== hpxa Hemopexin, Salmo salar ==

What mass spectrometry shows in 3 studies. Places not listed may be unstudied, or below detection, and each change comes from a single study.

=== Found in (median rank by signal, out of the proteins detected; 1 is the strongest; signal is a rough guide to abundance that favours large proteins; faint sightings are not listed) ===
- blood serum: #8 of 440 (1 study)
- blood plasma: #18 of 370 (1 study)
- skin mucus: #90 of 860 (1 study)